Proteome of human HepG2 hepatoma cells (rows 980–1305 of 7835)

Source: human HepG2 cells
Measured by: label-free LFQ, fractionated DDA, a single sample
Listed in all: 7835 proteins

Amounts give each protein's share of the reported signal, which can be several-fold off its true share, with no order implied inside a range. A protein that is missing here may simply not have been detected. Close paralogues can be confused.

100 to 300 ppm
A0A096LPI6; A0A1W2PNV4 (Actin-related protein 2/3 complex subunit 1A); ABHD10 (Palmitoyl-protein thioesterase ABHD10, mitochondrial); ABHD14B (Putative protein-lysine deacylase ABHD14B); ACADM (Medium-chain specific acyl-CoA dehydrogenase, mitochondrial); ACSS1 (Acetyl-coenzyme A synthetase 2-like, mitochondrial); ADH4 (All-trans-retinol dehydrogenase [NAD(+)] ADH4); ALDH3A2 (Aldehyde dehydrogenase family 3 member A2); ALDH9A1 (4-trimethylaminobutyraldehyde dehydrogenase); ALDOC (Fructose-bisphosphate aldolase C); ANXA11 (Annexin); AP1G1 (AP-1 complex subunit gamma-1); AP1M1 (AP-1 complex subunit mu-1); AP2B1 (AP-2 complex subunit beta); APEH (Acylamino-acid-releasing enzyme); ARFGEF2 (Brefeldin A-inhibited guanine nucleotide-exchange protein 2); ARHGAP18 (Rho GTPase-activating protein 18); ATP2B1 (Plasma membrane calcium-transporting ATPase 1); ATP5ME (ATP synthase F(0) complex subunit e, mitochondrial); ATP5MG (ATP synthase F(0) complex subunit g, mitochondrial); ATP5PF (ATP synthase peripheral stalk subunit F6, mitochondrial); B4DL07 (ATP-binding cassette sub-family D member 3); B4DPV7 (Cysteine--tRNA ligase, cytoplasmic); B7Z532 (60 kDa heat shock protein, mitochondrial); BAG2 (BAG family molecular chaperone regulator 2); BAG6 (Large proline-rich protein BAG6); BAX (Apoptosis regulator BAX); BAZ1B (Tyrosine-protein kinase BAZ1B); BLMH (Bleomycin hydrolase); BLVRB (Flavin reductase (NADPH)).
BMS1 (Ribosome biogenesis protein BMS1 homolog); BOP1 (Ribosome biogenesis protein BOP1); BPNT1 (3'(2'),5'-bisphosphate nucleotidase 1); BTF3L4 (Transcription factor BTF3 homolog 4); CALD1 (Caldesmon 1); CCAR1 (Cell division cycle and apoptosis regulator protein 1); CCDC86 (Coiled-coil domain-containing protein 86); CEBPZ (CCAAT/enhancer-binding protein zeta); CHORDC1 (Cysteine and histidine-rich domain-containing protein 1); CISD2 (CDGSH iron-sulfur domain-containing protein 2); CLINT1 (Clathrin interactor 1 isoform 2); CLPX (ATP-dependent clpX-like chaperone, mitochondrial); CLUH (Clustered mitochondria protein homolog); CNOT1 (CCR4-NOT transcription complex subunit 1); COLGALT1 (Procollagen galactosyltransferase 1); COPS2 (COP9 signalosome complex subunit 2); CORO1B (Coronin-1B); COX6B1 (Cytochrome c oxidase subunit 6B1); COX6C (Cytochrome c oxidase subunit 6C); COX7A2 (Cytochrome c oxidase subunit 7A2, mitochondrial); CPNE3 (Copine-3); CPSF6 (Cleavage and polyadenylation specificity factor subunit 6); CRKL (Crk-like protein); CSDE1 (Cold shock domain-containing protein E1); CSNK2B (Casein kinase II subunit beta); CTBP1 (C-terminal-binding protein 1); CTH (Cystathionine gamma-lyase); CTNNA1 (Catenin alpha-1); CTPS1 (CTP synthase 1); CYCS (Cytochrome c).
CYFIP1 (Cytoplasmic FMR1-interacting protein 1); CYP27A1 (Sterol 26-hydroxylase, mitochondrial); DBN1 (Drebrin); DCTN2 (Dynactin subunit 2); DCTPP1 (dCTP pyrophosphatase 1); DDT/DDTL (D-dopachrome decarboxylase); DDX23 (Probable ATP-dependent RNA helicase DDX23); DDX42 (ATP-dependent RNA helicase DDX42); DHCR7 (7-dehydrocholesterol reductase); DIS3 (Exosome complex exonuclease RRP44); DNAJC8 (DnaJ homolog subfamily C member 8); DNM1L (Dynamin-1-like protein); DNM2 (Dynamin-2); DNPEP (Aspartyl aminopeptidase); DRG1 (Developmentally-regulated GTP-binding protein 1); DYNC1I2 (Cytoplasmic dynein 1 intermediate chain 2); DYNC1LI1 (Cytoplasmic dynein 1 light intermediate chain 1); EBNA1BP2 (Probable rRNA-processing protein EBP2); EDC4 (Enhancer of mRNA-decapping protein 4); EHD1 (EH domain-containing protein 1); EIF1 (Eukaryotic translation initiation factor 1); EIF3F (Eukaryotic translation initiation factor 3 subunit F); EIF3H (Eukaryotic translation initiation factor 3 subunit H); ELOB (Elongin-B); ELOC (Elongin-C); ELP1 (Elongator complex protein 1); EPB41 (Protein 4.1); ERLIN2 (Erlin-2); ERMP1 (Endoplasmic reticulum metallopeptidase 1); EXOSC10 (Exosome complex component 10).
FAM162A (Protein FAM162A); FAU (Ubiquitin-like FUBI-ribosomal protein eS30 fusion protein); FBLL1 (RNA 2'-O-methyltransferase FBLL1); FKBP10 (Peptidyl-prolyl cis-trans isomerase FKBP10); FLOT1 (Flotillin-1); FLOT2 (Flotillin-2); G3BP2 (Ras GTPase-activating protein-binding protein 2); GBF1 (Golgi-specific brefeldin A-resistance guanine nucleotide exchange factor 1); GEMIN5 (Gem-associated protein 5); GGH (Gamma-glutamyl hydrolase); GLRX5 (Glutaredoxin-related protein 5, mitochondrial); GNAS (Guanine nucleotide-binding protein G(s) subunit alpha isoforms short); GPC3 (Glypican-3); GRB2 (Growth factor receptor-bound protein 2); GSN (Gelsolin); GSTM3 (Glutathione S-transferase Mu 3); GTF3C1 (General transcription factor 3C polypeptide 1); HARS1 (Histidine--tRNA ligase, cytoplasmic); HDAC1 (Histone deacetylase 1); HGD (Homogentisate 1,2-dioxygenase); HIBADH (3-hydroxyisobutyrate dehydrogenase, mitochondrial); HMGN3 (High mobility group nucleosome-binding domain-containing protein 3); HNMT (Histamine N-methyltransferase); HNRNPLL (Heterogeneous nuclear ribonucleoprotein L-like); HNRNPUL1 (Heterogeneous nuclear ribonucleoprotein U-like protein 1); HPRT1 (Hypoxanthine-guanine phosphoribosyltransferase); HSD17B11 (Estradiol 17-beta-dehydrogenase 11); HSPA4L (Heat shock 70 kDa protein 4L); HSPB1 (Heat shock protein beta-1); IDE (Insulin-degrading enzyme).
IKBIP (Inhibitor of nuclear factor kappa-B kinase-interacting protein); IPO7 (Importin-7); ISOC1 (Isochorismatase domain-containing protein 1); ITPA (Inosine triphosphate pyrophosphatase); IVD (Isovaleryl-CoA dehydrogenase, mitochondrial); JUP (Junction plakoglobin); KLC1 (Kinesin light chain 1); KRT13 (Keratin 13); KRT5 (Keratin, type II cytoskeletal 5); KRT6A (Keratin, type II cytoskeletal 6A); LAMA5 (Laminin subunit alpha-5); LAMC1 (Laminin subunit gamma-1); LAMP1 (Lysosome-associated membrane glycoprotein 1); LBR (Delta(14)-sterol reductase LBR); LIMA1 (LIM domain and actin-binding protein 1); LMO7 (LIM domain 7); LPP (Lipoma-preferred partner); LRBA (Lipopolysaccharide-responsive and beige-like anchor protein); LRRFIP1 (Leucine rich repeat (In FLII) interacting protein 1, isoform CRA_c); LSS (Lanosterol synthase); MAT1A (S-adenosylmethionine synthase isoform type-1); MCFD2 (Multiple coagulation factor deficiency protein 2); MCM2 (DNA replication licensing factor MCM2); MCM4 (DNA replication licensing factor MCM4); MCM5 (DNA replication licensing factor MCM5); MMUT (Methylmalonyl-CoA mutase, mitochondrial); MRPL13 (Large ribosomal subunit protein uL13m); MRPL37 (Large ribosomal subunit protein mL37); MRPL38 (Large ribosomal subunit protein mL38); MRPS22 (Small ribosomal subunit protein mS22).
MRPS9 (Small ribosomal subunit protein uS9m); MRTO4 (mRNA turnover protein 4 homolog); MSH6 (DNA mismatch repair protein Msh6); MTAP (S-methyl-5'-thioadenosine phosphorylase); MTDH (Protein LYRIC); MTREX (Exosome RNA helicase MTR4); MYH14 (Myosin-14); MYL12B/MYL12A (Myosin regulatory light chain 12B); NADK2 (NAD kinase 2, mitochondrial); NAP1L4 (Nucleosome assembly protein 1-like 4); NAPA (Alpha-soluble NSF attachment protein); NCBP1 (Nuclear cap-binding protein subunit 1); NDUFA10 (NADH dehydrogenase [ubiquinone] 1 alpha subcomplex subunit 10, mitochondrial); NDUFA4 (Cytochrome c oxidase subunit NDUFA4); NDUFA8 (NADH dehydrogenase [ubiquinone] 1 alpha subcomplex subunit 8); NDUFA9 (NADH dehydrogenase [ubiquinone] 1 alpha subcomplex subunit 9, mitochondrial); NDUFV1 (NADH dehydrogenase [ubiquinone] flavoprotein 1, mitochondrial); NEU1 (Sialidase-1); NIFK (MKI67 FHA domain-interacting nucleolar phosphoprotein); NME1 (Nucleoside diphosphate kinase A); NOLC1 (Nucleolar and coiled-body phosphoprotein 1); NOP14 (Nucleolar protein 14); NOP9 (Nucleolar protein 9); NPLOC4 (Nuclear protein localization protein 4 homolog); NUCB2 (Nucleobindin-2); NUP107 (Nuclear pore complex protein Nup107); NUP133 (Nuclear pore complex protein Nup133); NUP153 (Nuclear pore complex protein Nup153); NUP214 (Nuclear pore complex protein Nup214); NUTF2 (Nuclear transport factor 2).
OAT (Ornithine aminotransferase, mitochondrial); OGFR (OGFR protein); OPA1 (Dynamin-like GTPase OPA1, mitochondrial); PACSIN3 (Protein kinase C and casein kinase substrate in neurons protein 3); PAPSS1 (Bifunctional 3'-phosphoadenosine 5'-phosphosulfate synthase 1); PDLIM5; PDS5A (Sister chromatid cohesion protein PDS5 homolog A); PDS5B (Sister chromatid cohesion protein PDS5 homolog B); PDXDC1 (Pyridoxal-dependent decarboxylase domain-containing protein 1); PELP1 (Proline-, glutamic acid- and leucine-rich protein 1); PES1 (Pescadillo homolog); PGM2 (Phosphopentomutase); PHYHIPL (Phytanoyl-CoA hydroxylase-interacting protein-like); PITPNB (Phosphatidylinositol transfer protein beta isoform); PITRM1 (Presequence protease, mitochondrial); PKP2 (Plakophilin-2); PLOD1 (Procollagen-lysine,2-oxoglutarate 5-dioxygenase 1); PLPBP (Pyridoxal phosphate homeostasis protein); PMM2 (Phosphomannomutase 2); PNP (Purine nucleoside phosphorylase); POFUT1 (GDP-fucose protein O-fucosyltransferase 1); POLR2A (DNA-directed RNA polymerase II subunit RPB1); POLR2B (DNA-directed RNA polymerase II subunit RPB2); PPA2 (Inorganic pyrophosphatase 2, mitochondrial); PPID (Peptidyl-prolyl cis-trans isomerase D); PPIL1 (Peptidyl-prolyl cis-trans isomerase-like 1); PPP1R7 (Protein phosphatase 1 regulatory subunit 7); PREB (Guanine nucleotide-exchange factor SEC12); PREP (Prolyl endopeptidase); PRKAR1A (cAMP-dependent protein kinase type I-alpha regulatory subunit).
PRKAR2A (cAMP-dependent protein kinase type II-alpha regulatory subunit); PRRC2C (Protein PRRC2C); PSMB2 (Proteasome subunit beta type-2); PSMB4 (Proteasome subunit beta type-4); PSMD4 (26S proteasome non-ATPase regulatory subunit 4); PSMD8 (26S proteasome non-ATPase regulatory subunit 8); PSME3 (Proteasome activator complex subunit 3); PTCD3 (Small ribosomal subunit protein mS39); PTK7 (Inactive tyrosine-protein kinase 7); PTPN1 (Tyrosine-protein phosphatase non-receptor type 1); Q59EC0 (Double-stranded RNA-specific adenosine deaminase); Q9NXW1 (Translationally-controlled tumor protein); QNG1 (Queuosine 5'-phosphate N-glycosylase/hydrolase); RAB10 (Ras-related protein Rab-10); RAB2A (Ras-related protein Rab-2A); RAP1B/RAP1BL (Ras-related protein Rap-1b); RBM28 (RNA-binding protein 28); RBM4 (RNA-binding protein 4); RDX (Radixin); REEP5 (Receptor expression-enhancing protein 5); RPL21 (Large ribosomal subunit protein eL21); RPL35 (Large ribosomal subunit protein uL29); RPL36 (Large ribosomal subunit protein eL36); RPL36AL (Ribosomal protein eL42-like); RPL38 (Large ribosomal subunit protein eL38); RPRD1B (Regulation of nuclear pre-mRNA domain-containing protein 1B); RPS24 (Small ribosomal subunit protein eS24); RPS26 (Small ribosomal subunit protein eS26); RPS27L (Ribosomal protein eS27-like); RRP1 (Ribosomal RNA processing protein 1 homolog A).
RRP1B (Ribosomal RNA processing protein 1 homolog B); RRP9 (U3 small nucleolar RNA-interacting protein 2); SAR1A (Small COPII coat GTPase SAR1A); SARDH (Sarcosine dehydrogenase, mitochondrial); SART1 (U4/U6.U5 tri-snRNP-associated protein 1); SBDS (Ribosome maturation protein SBDS); SCRN1 (Secernin-1); SDF4 (45 kDa calcium-binding protein); SDHB (Succinate dehydrogenase [ubiquinone] iron-sulfur subunit, mitochondrial); SEC22B (Vesicle-trafficking protein SEC22b); SEC24C (Protein transport protein Sec24C); SEC61B (Protein transport protein Sec61 subunit beta); SEPTIN11 (Septin-11); SERPINB1 (Leukocyte elastase inhibitor); SERPINB6 (Serpin B6); SF3A2 (Splicing factor 3A subunit 2); SF3B5 (Splicing factor 3B subunit 5); SGTA (Small glutamine-rich tetratricopeptide repeat-containing protein alpha); SMARCA5 (SWI/SNF-related matrix-associated actin-dependent regulator of chromatin subfamily A member 5); SMARCC1 (SWI/SNF complex subunit SMARCC1); SMARCC2 (SWI/SNF complex subunit SMARCC2); SNRNP40 (U5 small nuclear ribonucleoprotein 40 kDa protein); SNRPA (U1 small nuclear ribonucleoprotein A); SNRPB2 (U2 small nuclear ribonucleoprotein B''); SNX1 (Sorting nexin-1); SNX5 (Sorting nexin-5); SON (Protein SON); SPAG9 (C-Jun-amino-terminal kinase-interacting protein 4); SPCS2 (Signal peptidase complex subunit 2); SPR (Sepiapterin reductase).
SRP54 (Signal recognition particle subunit SRP54); SRP68 (Signal recognition particle subunit SRP68); SSBP1 (Single-stranded DNA-binding protein, mitochondrial); STAT1 (Signal transducer and activator of transcription 1-alpha/beta); STAT3 (Signal transducer and activator of transcription 3); STRN3 (Striatin-3); SUGT1 (Protein SGT1 homolog); SUMO1 (Small ubiquitin-related modifier 1); SUPT5H (Transcription elongation factor SPT5); TBCB (Tubulin-folding cofactor B); TBL2 (Transducin beta-like protein 2); TBL3 (Transducin beta-like protein 3); TCEA1 (Transcription elongation factor A protein 1); THOP1 (Thimet oligopeptidase); THUMPD1 (THUMP domain-containing protein 1); TIMM13 (Mitochondrial import inner membrane translocase subunit Tim13); TJP1 (Tight junction protein 1); TM9SF1 (Transmembrane 9 superfamily member 1); TM9SF2 (Transmembrane 9 superfamily member 2); TM9SF3 (Transmembrane 9 superfamily member 3); TMED9 (Transmembrane emp24 domain-containing protein 9); TMEM214 (Transmembrane protein 214); TMEM43 (Transmembrane protein 43); TMSB10 (Thymosin beta-10); TMSB4X (Thymosin beta-4); TOMM22 (Mitochondrial import receptor subunit TOM22 homolog); TPP2 (Tripeptidyl-peptidase 2); TRA2B (Transformer-2 protein homolog beta); TRIM25 (E3 ubiquitin/ISG15 ligase TRIM25); TRMT10C (tRNA methyltransferase 10 homolog C).
TTLL12 (Tubulin--tyrosine ligase-like protein 12); TUBA1A (Tubulin alpha-1A chain); TUBB2B (Tubulin beta-2B chain); TXLNA (Alpha-taxilin); TXNDC17 (Thioredoxin domain-containing protein 17); U2SURP (U2 snRNP-associated SURP motif-containing protein); UBE2M (NEDD8-conjugating enzyme Ubc12); UBFD1 (Ubiquitin domain-containing protein UBFD1); UBTF (Nucleolar transcription factor 1); UCHL3 (Ubiquitin carboxyl-terminal hydrolase isozyme L3); UMPS (Uridine 5'-monophosphate synthase); USP11 (Ubiquitin carboxyl-terminal hydrolase 11); USP9X (Ubiquitin carboxyl-terminal hydrolase 9X); VAPB (Vesicle-associated membrane protein-associated protein B/C); VMA12 (Vacuolar ATPase assembly protein VMA12); VPS26A (Vacuolar protein sorting-associated protein 26A); VSNL1 (Visinin-like protein 1); VWA8 (von Willebrand factor A domain-containing protein 8); WDR18 (WD repeat-containing protein 18); WDR36 (WD repeat-containing protein 36); WDR43 (WD repeat-containing protein 43); WDR77 (Methylosome protein WDR77); YWHAH (14-3-3 protein eta); ZC3HAV1 (Zinc finger CCCH-type containing, antiviral 1); ZCCHC3 (Zinc finger CCHC domain-containing protein 3); ZMPSTE24 (CAAX prenyl protease 1 homolog).